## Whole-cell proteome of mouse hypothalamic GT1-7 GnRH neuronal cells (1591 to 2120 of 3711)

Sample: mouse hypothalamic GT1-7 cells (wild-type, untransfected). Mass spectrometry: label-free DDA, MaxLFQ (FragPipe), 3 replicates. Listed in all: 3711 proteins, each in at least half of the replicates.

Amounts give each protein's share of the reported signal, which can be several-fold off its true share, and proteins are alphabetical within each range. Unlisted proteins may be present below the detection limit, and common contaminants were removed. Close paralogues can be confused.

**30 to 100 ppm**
gene_name	protein
Aacs	Acetoacetyl-CoA synthetase
Abcd3	ATP-binding cassette sub-family D member 3
Abcf3	ATP-binding cassette sub-family F member 3
Abcg2	Broad substrate specificity ATP-binding cassette transporter ABCG2
Acaca	Acetyl-CoA carboxylase 1
Acad8	Isobutyryl-CoA dehydrogenase, mitochondrial
Acad9	Complex I assembly factor ACAD9, mitochondrial
Acot8	Acyl-coenzyme A thioesterase 8
Acox1	Peroxisomal acyl-coenzyme A oxidase 1
Acsf2	Medium-chain acyl-CoA ligase ACSF2, mitochondrial
Acsl1	Long-chain-fatty-acid--CoA ligase 1
Acyp1	Acylphosphatase-1
Ada	Adenosine deaminase
Add1	Alpha-adducin
Adi1	Acireductone dioxygenase
Adprs	ADP-ribosylhydrolase ARH3
Agfg2	Arf-GAP domain and FG repeat-containing protein 2
Agk	Acylglycerol kinase, mitochondrial
Agpat1	1-acyl-sn-glycerol-3-phosphate acyltransferase alpha
Agps	Alkyldihydroxyacetonephosphate synthase, peroxisomal
Ak3	GTP:AMP phosphotransferase AK3, mitochondrial
Akt2	RAC-beta serine/threonine-protein kinase
Aldh3a2	Aldehyde dehydrogenase family 3 member A2
Aldh4a1	Delta-1-pyrroline-5-carboxylate dehydrogenase, mitochondrial
Alg1	Chitobiosyldiphosphodolichol beta-mannosyltransferase
Amdhd2	N-acetylglucosamine-6-phosphate deacetylase
Ankrd46	Ankyrin repeat domain-containing protein 46
Ano6	Anoctamin-6
Ap1m1	AP-1 complex subunit mu-1
Ap2a1	AP-2 complex subunit alpha-1
Ap3b1	AP-3 complex subunit beta-1
Ap3d1	AP-3 complex subunit delta-1
Ap3s1	AP-3 complex subunit sigma-1
Apex1	DNA repair nuclease/redox regulator APEX1
Apip	Methylthioribulose-1-phosphate dehydratase
Arf6	ADP-ribosylation factor 6
Arfgap2	ADP-ribosylation factor GTPase-activating protein 2
Arfgap3	ADP-ribosylation factor GTPase-activating protein 3
Arfgef2	Brefeldin A-inhibited guanine nucleotide-exchange protein 2
Arfip1	Arfaptin-1
Arhgap18	Rho GTPase-activating protein 18
Arhgef7	Rho guanine nucleotide exchange factor 7
Armc1	Armadillo repeat-containing protein 1
Armc10	Armadillo repeat-containing protein 10
Armc6	Armadillo repeat-containing protein 6
Armcx3	Armadillo repeat-containing X-linked protein 3
Arpc5l	Actin-related protein 2/3 complex subunit 5-like protein
Aspscr1	Tether containing UBX domain for GLUT4
Atad1	Outer mitochondrial transmembrane helix translocase
Atg3	Ubiquitin-like-conjugating enzyme ATG3
Atp13a1	Endoplasmic reticulum transmembrane helix translocase
Atp2b1	Plasma membrane calcium-transporting ATPase 1
Auh	Methylglutaconyl-CoA hydratase, mitochondrial
Bag2	BAG family molecular chaperone regulator 2
Bcl2l13	Bcl-2-like protein 13
Bnip1	Vesicle transport protein SEC20
Bola2	BolA-like protein 2
Brk1	Protein BRICK1
Brox	BRO1 domain-containing protein BROX
Bst2	Bone marrow stromal antigen 2
Capg	Macrophage-capping protein
Cask	Peripheral plasma membrane protein CASK
Cast	Calpastatin
Cbfb	Core-binding factor subunit beta
Cbr2	Carbonyl reductase [NADPH] 2
Ccdc124	Coiled-coil domain-containing protein 124
Ccdc22	Coiled-coil domain-containing protein 22
Ccdc47	PAT complex subunit CCDC47
Ccs	Copper chaperone for superoxide dismutase
Cdk2	Cyclin-dependent kinase 2
Cend1	Cell cycle exit and neuronal differentiation protein 1
Cep55	Centrosomal protein of 55 kDa
Chchd6	MICOS complex subunit Mic25
Chmp1a	Charged multivesicular body protein 1a
Chmp3	Charged multivesicular body protein 3
Chp1	Calcineurin B homologous protein 1
Cip2a	Protein CIP2A
Cisd3	CDGSH iron-sulfur domain-containing protein 3, mitochondrial
Ckb	Creatine kinase B-type
Clcc1	Chloride channel CLIC-like protein 1
Clcn3	H(+)/Cl(-) exchange transporter 3
Clcn7	H(+)/Cl(-) exchange transporter 7
Clint1	Clathrin interactor 1
Cnot1	CCR4-NOT transcription complex subunit 1
Cntn1	Contactin-1
Coa7	Cytochrome c oxidase assembly factor 7
Cobll1	Cordon-bleu protein-like 1
Col4a2	Collagen alpha-2(IV) chain
Commd2	COMM domain-containing protein 2
Comt	Catechol O-methyltransferase
Copg2	Coatomer subunit gamma-2
Cops3	COP9 signalosome complex subunit 3
Coq9	Ubiquinone biosynthesis protein COQ9, mitochondrial
Cp	Ceruloplasmin
Cpsf6	Cleavage and polyadenylation specificity factor subunit 6
Cpt1a	Carnitine O-palmitoyltransferase 1, liver isoform
Crabp2	Cellular retinoic acid-binding protein 2
Crat	Carnitine O-acetyltransferase
Cryz	Quinone oxidoreductase
Ctnnbl1	Beta-catenin-like protein 1
Ctps2	CTP synthase 2
Cul3	Cullin-3
Cwc15	Spliceosome-associated protein CWC15 homolog
Cyb5r1	NADH-cytochrome b5 reductase 1
Cyp20a1	Cytochrome P450 20A1
Cyp51a1	Lanosterol 14-alpha demethylase
Czib	CXXC motif containing zinc binding protein
Dazap1	DAZ-associated protein 1
Dck	Deoxycytidine kinase
Dctn4	Dynactin subunit 4
Ddi2	Protein DDI1 homolog 2
Ddx21	Nucleolar RNA helicase 2
Decr2	Peroxisomal 2,4-dienoyl-CoA reductase [(3E)-enoyl-CoA-producing]
Denr	Density-regulated protein
Dhrs7	Dehydrogenase/reductase SDR family member 7
Dhx9	ATP-dependent RNA helicase A
Diaph1	Protein diaphanous homolog 1
Dlgap5	Disks large-associated protein 5
Dnaja3	DnaJ homolog subfamily A member 3, mitochondrial
Dnajb1	DnaJ homolog subfamily B member 1
Dnajb2	DnaJ homolog subfamily B member 2
Dnajc10	DnaJ homolog subfamily C member 10
Dnajc7	DnaJ homolog subfamily C member 7
Dock7	Dedicator of cytokinesis protein 7
Dpm1	Dolichol-phosphate mannosyltransferase subunit 1
Dusp3	Dual specificity protein phosphatase 3
Dynll2	Dynein light chain 2, cytoplasmic
Echdc1	Ethylmalonyl-CoA decarboxylase
Eci2	Enoyl-CoA delta isomerase 2
Ecm1	Extracellular matrix protein 1
Edc4	Enhancer of mRNA-decapping protein 4
Edem3	ER degradation-enhancing alpha-mannosidase-like protein 3
Eea1	Early endosome antigen 1
Eef1e1	Eukaryotic translation elongation factor 1 epsilon-1
Eftud2	116 kDa U5 small nuclear ribonucleoprotein component
Ehd2	EH domain-containing protein 2
Eif2ak2	Interferon-induced, double-stranded RNA-activated protein kinase
Eif2b4	Translation initiation factor eIF2B subunit delta
Eif2b5	Translation initiation factor eIF2B subunit epsilon
Eif3m	Eukaryotic translation initiation factor 3 subunit M
Eif4a3	Eukaryotic initiation factor 4A-III
Eif5b	Eukaryotic translation initiation factor 5B
Elmo2	Engulfment and cell motility protein 2
Emc4	ER membrane protein complex subunit 4
Ephx1	Epoxide hydrolase 1
Eps15l1	Epidermal growth factor receptor substrate 15-like 1
Erc1	ELKS/Rab6-interacting/CAST family member 1
Ergic2	Endoplasmic reticulum-Golgi intermediate compartment protein 2
Erlin1	Erlin-1
Exosc5	Exosome complex component RRP46
Fads1	Acyl-CoA (8-3)-desaturase
Fads2	Acyl-CoA 6-desaturase
Faf1	FAS-associated factor 1
Faf2	FAS-associated factor 2
FAM120A	Constitutive coactivator of PPAR-gamma-like protein 1
Fam162a	Protein FAM162A
Fam234a	Protein FAM234A
Fam241b	Protein FAM241B
Fam3a	Protein FAM3A
Farsa	Phenylalanine--tRNA ligase alpha subunit
Farsb	Phenylalanine--tRNA ligase beta subunit
Fcgrt	IgG receptor FcRn large subunit p51
Fhl3	Four and a half LIM domains protein 3
Fkbp5	Peptidyl-prolyl cis-trans isomerase FKBP5
Flot2	Flotillin-2
Fmr1	Fragile X messenger ribonucleoprotein 1
Fnta	Protein farnesyltransferase/geranylgeranyltransferase type-1 subunit alpha
Fras1	Extracellular matrix organizing protein FRAS1
Fuca1	Tissue alpha-L-fucosidase
Fut11	GDP-fucose protein O-fucosyltransferase 4
Galc	Galactocerebrosidase
Galns	N-acetylgalactosamine-6-sulfatase
Get4	Golgi to ER traffic protein 4 homolog
Gfpt1	Glutamine--fructose-6-phosphate aminotransferase [isomerizing] 1
Gga1	ADP-ribosylation factor-binding protein GGA1
Gins3	DNA replication complex GINS protein PSF3
Git1	ARF GTPase-activating protein GIT1
Gla	Alpha-galactosidase A
Gnas	Guanine nucleotide-binding protein G(s) subunit alpha isoforms short
Golga3	Golgin subfamily A member 3
Golga5	Golgin subfamily A member 5
Gosr1	Golgi SNAP receptor complex member 1
Gosr2	Golgi SNAP receptor complex member 2
Gpaa1	GPI-anchor transamidase component GPAA1
Gpd1l	Glycerol-3-phosphate dehydrogenase 1-like protein
Gpkow	G-patch domain and KOW motifs-containing protein
Grb2	Growth factor receptor-bound protein 2
Grsf1	G-rich sequence factor 1
Gstm5	Glutathione S-transferase Mu 5
Gtf2e1	General transcription factor IIE subunit 1
H1-0	Histone H1.0
H2az1	Histone H2A.Z
Hacd2	Very-long-chain (3R)-3-hydroxyacyl-CoA dehydratase 2
Hacd3	Very-long-chain (3R)-3-hydroxyacyl-CoA dehydratase 3
Hdgfl2	Hepatoma-derived growth factor-related protein 2
Hip1	Huntingtin-interacting protein 1
Hm13	Signal peptide peptidase
Hnrnph2	Heterogeneous nuclear ribonucleoprotein H2
Hp1bp3	Heterochromatin protein 1-binding protein 3
Hpf1	Histone PARylation factor 1
Hsdl2	Hydroxysteroid dehydrogenase-like protein 2
Hspa14	Heat shock 70 kDa protein 14
Hspa1l	Heat shock 70 kDa protein 1-like
Htatsf1	17S U2 SnRNP complex component HTATSF1
Htra2	Serine protease HTRA2, mitochondrial
Htt	Huntingtin
Huwe1	E3 ubiquitin-protein ligase HUWE1
Hypk	Huntingtin-interacting protein K
Igbp1	Immunoglobulin-binding protein 1
Igf2bp1	Insulin-like growth factor 2 mRNA-binding protein 1
Igsf8	Immunoglobulin superfamily member 8
Ilkap	Integrin-linked kinase-associated serine/threonine phosphatase 2C
Ilvbl	2-hydroxyacyl-CoA lyase 2
Inf2	Inverted formin-2
Ipo4	Importin-4
Iscu	Iron-sulfur cluster assembly enzyme ISCU
Itga6	Integrin alpha-6
Jag1	Protein jagged-1
Jagn1	Protein jagunal homolog 1
Kcnab2	Voltage-gated potassium channel subunit beta-2
Klc1	Kinesin light chain 1
Kpna1	Importin subunit alpha-5
Kpna2	Importin subunit alpha-1
Kpna3	Importin subunit alpha-4
Larp4	La-related protein 4
Ldlr	Low-density lipoprotein receptor
Lgals3bp	Galectin-3-binding protein
Lman2l	VIP36-like protein
Lmbrd2	G-protein coupled receptor-associated protein LMBRD2
Lnpk	Endoplasmic reticulum junction formation protein lunapark
Lrrc58	Leucine-rich repeat-containing protein 58
Lrrfip1	Leucine-rich repeat flightless-interacting protein 1
Lsm12	Protein LSM12
Luc7l2	Putative RNA-binding protein Luc7-like 2
Ly75	Lymphocyte antigen 75
Lypla2	Acyl-protein thioesterase 2
Lyrm4	LYR motif-containing protein 4
Lzic	Protein LZIC
Mageb4	Melanoma-associated antigen B4
Maged1	Melanoma-associated antigen D1
Man2a1	Alpha-mannosidase 2
Map1s	Microtubule-associated protein 1S
Map2	Microtubule-associated protein 2
Map3k4	Mitogen-activated protein kinase kinase kinase 4
Mapk8	Mitogen-activated protein kinase 8
Mapre3	Microtubule-associated protein RP/EB family member 3
Mavs	Mitochondrial antiviral-signaling protein
Mcrip1	Mapk-regulated corepressor-interacting protein 1
Mecr	Enoyl-[acyl-carrier-protein] reductase, mitochondrial
Memo1	Protein MEMO1
Metap1	Methionine aminopeptidase 1
Mfn2	Mitofusin-2
Mfsd10	Major facilitator superfamily domain-containing protein 10
Mical1	[F-actin]-monooxygenase MICAL1
Mmgt1	ER membrane protein complex subunit 5
Mob1b	MOB kinase activator 1B
Mob4	MOB-like protein phocein
Mpdz	Multiple PDZ domain protein
Mpp2	MAGUK p55 subfamily member 2
Mrfap1	MORF4 family-associated protein 1
Mrpl15	Large ribosomal subunit protein uL15m
Mrpl39	Large ribosomal subunit protein mL39
Mrpl4	Large ribosomal subunit protein uL4m
Mrpl41	Large ribosomal subunit protein mL41
Mrpl43	Large ribosomal subunit protein mL43
Mrpl46	Large ribosomal subunit protein mL46
Mrpl53	Large ribosomal subunit protein mL53
Mrpl9	Large ribosomal subunit protein bL9m
Mrps22	Small ribosomal subunit protein mS22
Msrb3	Methionine-R-sulfoxide reductase B3, mitochondrial
Msto1	Protein misato homolog 1
Mt2	Metallothionein-2
Mt3	Metallothionein-3
Mta2	Metastasis-associated protein MTA2
Mtx2	Metaxin-2
Mustn1	Musculoskeletal embryonic nuclear protein 1
Mybbp1a	Myb-binding protein 1A
Nae1	NEDD8-activating enzyme E1 regulatory subunit
Nckap1	Nck-associated protein 1
Necap1	Adaptin ear-binding coat-associated protein 1
Necap2	Adaptin ear-binding coat-associated protein 2
Nenf	Neudesin
Nfs1	Cysteine desulfurase
Nherf2	Na(+)/H(+) exchange regulatory cofactor NHE-RF2
Nhlrc2	NHL repeat-containing protein 2
Nipsnap1	Protein NipSnap homolog 1
Nisch	Nischarin
Nmi	N-myc-interactor
Nploc4	Nuclear protein localization protein 4 homolog
Nrbp1	Nuclear receptor-binding protein
Nrdc	Nardilysin
Nsun2	RNA cytosine C(5)-methyltransferase NSUN2
Nt5c2	Cytosolic purine 5'-nucleotidase
Nubp1	Cytosolic Fe-S cluster assembly factor NUBP1
Nucb2	Nucleobindin-2
Nudcd2	NudC domain-containing protein 2
Nudt2	Bis(5'-nucleosyl)-tetraphosphatase [asymmetrical]
Nudt9	ADP-ribose pyrophosphatase, mitochondrial
Ociad1	OCIA domain-containing protein 1
Ogt	UDP-N-acetylglucosamine--peptide N-acetylglucosaminyltransferase 110 kDa subunit
Os9	Protein OS-9
Osbp	Oxysterol-binding protein 1
Osgep	tRNA N6-adenosine threonylcarbamoyltransferase
Ostm1	Osteopetrosis-associated transmembrane protein 1
Oxsr1	Serine/threonine-protein kinase OSR1
Paip1	Polyadenylate-binding protein-interacting protein 1
Pak1	Serine/threonine-protein kinase PAK 1
Parp1	Poly [ADP-ribose] polymerase 1
Parva	Alpha-parvin
Pawr	PRKC apoptosis WT1 regulator protein
Pcolce	Procollagen C-endopeptidase enhancer 1
Pde12	2',5'-phosphodiesterase 12
Pde1b	Dual specificity calcium/calmodulin-dependent 3',5'-cyclic nucleotide phosphodiesterase 1B
Pdlim2	PDZ and LIM domain protein 2
Pds5a	Sister chromatid cohesion protein PDS5 homolog A
Pds5b	Sister chromatid cohesion protein PDS5 homolog B
Pef1	Peflin
Pepd	Xaa-Pro dipeptidase
Pex3	Peroxisomal biogenesis factor 3
Pfas	Phosphoribosylformylglycinamidine synthase
Pfkl	ATP-dependent 6-phosphofructokinase, liver type
Pfkp	ATP-dependent 6-phosphofructokinase, platelet type
Pgm3	Phosphoacetylglucosamine mutase
Phf5a	PHD finger-like domain-containing protein 5A
Phka2	Phosphorylase b kinase regulatory subunit alpha, liver isoform
Phpt1	14 kDa phosphohistidine phosphatase
Pigk	GPI-anchor transamidase
Pigt	GPI-anchor transamidase component PIGT
Pip4k2c	Phosphatidylinositol 5-phosphate 4-kinase type-2 gamma
Pip4p1	Type 1 phosphatidylinositol 4,5-bisphosphate 4-phosphatase
Pip4p2	Type 2 phosphatidylinositol 4,5-bisphosphate 4-phosphatase
Pitpna	Phosphatidylinositol transfer protein alpha isoform
Plcb3	1-phosphatidylinositol 4,5-bisphosphate phosphodiesterase beta-3
Plscr3	Phospholipid scramblase 3
Pmvk	Phosphomevalonate kinase
Pnkp	Bifunctional polynucleotide phosphatase/kinase
Pofut2	GDP-fucose protein O-fucosyltransferase 2
Pola2	DNA polymerase alpha subunit B
Pold1	DNA polymerase delta catalytic subunit
Pole4	DNA polymerase epsilon subunit 4
Ppfibp1	Liprin-beta-1
Ppox	Protoporphyrinogen oxidase
Ppp1cc	Serine/threonine-protein phosphatase PP1-gamma catalytic subunit
Ppp1r11	E3 ubiquitin-protein ligase PPP1R11
Ppp1r12a	Protein phosphatase 1 regulatory subunit 12A
Ppp1r14b	Protein phosphatase 1 regulatory subunit 14B
Ppp1r7	Protein phosphatase 1 regulatory subunit 7
Ppp2r1b	Serine/threonine-protein phosphatase 2A 65 kDa regulatory subunit A beta isoform
Ppp3ca	Protein phosphatase 3 catalytic subunit alpha
Ppp4c	Serine/threonine-protein phosphatase 4 catalytic subunit
Ppt1	Palmitoyl-protein thioesterase 1
Pqbp1	Polyglutamine-binding protein 1
Prim2	DNA primase large subunit
Prkaa1	5'-AMP-activated protein kinase catalytic subunit alpha-1
Prkacb	cAMP-dependent protein kinase catalytic subunit beta
Prkca	Protein kinase C alpha type
Prkci	Protein kinase C iota type
Prkra	Interferon-inducible double-stranded RNA-dependent protein kinase activator A
Prmt3	Protein arginine N-methyltransferase 3
Prmt5	Protein arginine N-methyltransferase 5
Prpsap1	Phosphoribosyl pyrophosphate synthase-associated protein 1
Prrc1	Protein PRRC1
Prrc2a	Protein PRRC2A
Psmd10	26S proteasome non-ATPase regulatory subunit 10
Psmf1	Proteasome inhibitor PI31 subunit
Psmg2	Proteasome assembly chaperone 2
Psmg3	Proteasome assembly chaperone 3
Psmg4	Proteasome assembly chaperone 4
Pter	N-acetyltaurine hydrolase
Ptgr1	Prostaglandin reductase 1
Ptgr3	Prostaglandin reductase-3
Ptp4a2	Protein tyrosine phosphatase type IVA 2
Ptpn1	Tyrosine-protein phosphatase non-receptor type 1
Ptpn23	Tyrosine-protein phosphatase non-receptor type 23
Ptprf	Receptor-type tyrosine-protein phosphatase F
Ptrhd1	Putative peptidyl-tRNA hydrolase PTRHD1
Pycr3	Pyrroline-5-carboxylate reductase 3
Qsox2	Sulfhydryl oxidase 2
Rab12	Ras-related protein Rab-12
Rab3a	Ras-related protein Rab-3A
Rab3gap1	Rab3 GTPase-activating protein catalytic subunit
Rab3gap2	Rab3 GTPase-activating protein non-catalytic subunit
Rab5b	Ras-related protein Rab-5B
Rabep2	Rab GTPase-binding effector protein 2
Rad23a	UV excision repair protein RAD23 homolog A
Raver1	Ribonucleoprotein PTB-binding 1
Rbm12	RNA-binding protein 12
Rbm39	RNA-binding protein 39
Rbm8a	RNA-binding protein 8A
Rela	Transcription factor p65
Rfc5	Replication factor C subunit 5
Rgs10	Regulator of G-protein signaling 10
Rhob	Rho-related GTP-binding protein RhoB
Rhot1	Mitochondrial Rho GTPase 1
Rnaseh2b	Ribonuclease H2 subunit B
Rnf13	E3 ubiquitin-protein ligase RNF13
Rnf7	RING-box protein 2
Rnpep	Aminopeptidase B
Rpa3	Replication protein A 14 kDa subunit
Rpap3	RNA polymerase II-associated protein 3
Rpl37	Large ribosomal subunit protein eL37
Rprd1b	Regulation of nuclear pre-mRNA domain-containing protein 1B
Rraga	Ras-related GTP-binding protein A
Rrm1	Ribonucleoside-diphosphate reductase large subunit
RtcA	RNA 3'-terminal phosphate cyclase
Rwdd1	RWD domain-containing protein 1
Samm50	Sorting and assembly machinery component 50 homolog
Scfd2	Sec1 family domain-containing protein 2
Scrib	Protein scribble homolog
Sdc4	Syndecan-4
Sec11a	Signal peptidase complex catalytic subunit SEC11A
Sec23b	Protein transport protein Sec23B
Sel1l	Protein sel-1 homolog 1
Selenof	Selenoprotein F
Selenoi	Ethanolaminephosphotransferase 1
Sephs1	Selenide, water dikinase 1
Septin6	Septin-6
Septin8	Septin-8
Serf2	Small EDRK-rich factor 2
Setd3	Actin-histidine N-methyltransferase
Setd7	Histone-lysine N-methyltransferase SETD7
Sf3a1	Splicing factor 3A subunit 1
Sf3a3	Splicing factor 3A subunit 3
Sf3b5	Splicing factor 3B subunit 5
Sh3glb2	Endophilin-B2
Sirt2	NAD-dependent protein deacetylase sirtuin-2
Slain2	SLAIN motif-containing protein 2
Slc12a2	Solute carrier family 12 member 2
Slc16a1	Monocarboxylate transporter 1
Slc25a10	Mitochondrial dicarboxylate carrier
Slc25a22	Mitochondrial glutamate carrier 1
Slc27a4	Long-chain fatty acid transport protein 4
Slc35b2	Adenosine 3'-phospho 5'-phosphosulfate transporter 1
Slc7a1	High affinity cationic amino acid transporter 1
Slc9a7	Sodium/hydrogen exchanger 7
Smad2	Mothers against decapentaplegic homolog 2
Smarcc2	SWI/SNF complex subunit SMARCC2
Smc1a	Structural maintenance of chromosomes protein 1A
Smchd1	Structural maintenance of chromosomes flexible hinge domain-containing protein 1
Sms	Spermine synthase
Snca	Alpha-synuclein
Snrnp70	U1 small nuclear ribonucleoprotein 70 kDa
Snrpa	U1 small nuclear ribonucleoprotein A
Snrpa1	U2 small nuclear ribonucleoprotein A'
Snrpf	Small nuclear ribonucleoprotein F
Snu13	NHP2-like protein 1
Snx5	Sorting nexin-5
Snx7	Sorting nexin-7
Soat1	Sterol O-acyltransferase 1
Sorbs3	Vinexin
Spart	Spartin
Sqor	Sulfide:quinone oxidoreductase, mitochondrial
Src	Proto-oncogene tyrosine-protein kinase Src
Srp14	Signal recognition particle 14 kDa protein
Srp68	Signal recognition particle subunit SRP68
Srpk1	SRSF protein kinase 1
Srpra	Signal recognition particle receptor subunit alpha
Srrm2	Serine/arginine repetitive matrix protein 2
Srrt	Serrate RNA effector molecule homolog
Srsf5	Serine/arginine-rich splicing factor 5
Srsf7	Serine/arginine-rich splicing factor 7
Stat3	Signal transducer and activator of transcription 3
Stim2	Stromal interaction molecule 2
Stk24	Serine/threonine-protein kinase 24
Stx5	Syntaxin-5
Sugt1	Protein SGT1 homolog
Sumf1	Formylglycine-generating enzyme
Sumo3	Small ubiquitin-related modifier 3
Suox	Sulfite oxidase, mitochondrial
Supt4h1a	Transcription elongation factor SPT4-A
Supt5h	Transcription elongation factor SPT5
Surf4	Surfeit locus protein 4
Swap70	Switch-associated protein 70
Syn2	Synapsin-2
Synj2bp	Synaptojanin-2-binding protein
Tamm41	Phosphatidate cytidylyltransferase, mitochondrial
Tars3	Threonine--tRNA ligase 2, cytoplasmic
Tbc1d1	TBC1 domain family member 1
Tbc1d23	TBC1 domain family member 23
Tenm3	Teneurin-3
Th	Tyrosine 3-monooxygenase
Timm10	Mitochondrial import inner membrane translocase subunit Tim10
Timm23	Mitochondrial import inner membrane translocase subunit Tim23
Tln2	Talin-2
Tm9sf2	Transmembrane 9 superfamily member 2
Tmed1	Transmembrane emp24 domain-containing protein 1
Tmem106b	Transmembrane protein 106B
Tmem120a	Transmembrane protein 120A
Tmem165	Putative divalent cation/proton antiporter TMEM165
Tmtc3	Protein O-mannosyl-transferase TMTC3
Tmx2	Thioredoxin-related transmembrane protein 2
Tnpo3	Transportin-3
Trmt2a	tRNA (uracil-5-)-methyltransferase homolog A
Trnt1	CCA tRNA nucleotidyltransferase 1, mitochondrial
Trp53i11	Tumor protein p53-inducible protein 11
Tsg101	Tumor susceptibility gene 101 protein
Ttyh3	Protein tweety homolog 3
Twf2	Twinfilin-2
Twsg1	Twisted gastrulation protein homolog 1
Txn2	Thioredoxin, mitochondrial
U2af1	Splicing factor U2AF 35 kDa subunit
Uap1	UDP-N-acetylhexosamine pyrophosphorylase
Uba6	Ubiquitin-like modifier-activating enzyme 6
Ubap2	Ubiquitin-associated protein 2
Ube2c	Ubiquitin-conjugating enzyme E2 C
Ube2z	Ubiquitin-conjugating enzyme E2 Z
Uchl1	Ubiquitin carboxyl-terminal hydrolase isozyme L1
Uchl3	Ubiquitin carboxyl-terminal hydrolase isozyme L3
Ufd1	Ubiquitin recognition factor in ER-associated degradation protein 1
Uprt	Uracil phosphoribosyltransferase homolog
Use1	Vesicle transport protein USE1
Usp47	Ubiquitin carboxyl-terminal hydrolase 47
Usp7	Ubiquitin carboxyl-terminal hydrolase 7
Vamp7	Vesicle-associated membrane protein 7
Vma22	Vacuolar ATPase assembly protein VMA22
Vps45	Vacuolar protein sorting-associated protein 45
Vps4b	Vacuolar protein sorting-associated protein 4B
Vwa8	von Willebrand factor A domain-containing protein 8
Wasf1	Actin-binding protein WASF1
Washc3	WASH complex subunit 3
Wdhd1	WD repeat and HMG-box DNA-binding protein 1
Wdr77	Methylosome protein WDR77
Wdr82	WD repeat-containing protein 82
Xpo5	Exportin-5
Yars2	Tyrosine--tRNA ligase, mitochondrial
Ykt6	Synaptobrevin homolog YKT6
Znrd2	Protein ZNRD2
Zranb2	Zinc finger Ran-binding domain-containing protein 2
Zw10	Centromere/kinetochore protein zw10 homolog
Zwint	Outer kinetochore KNL1 complex subunit ZWINT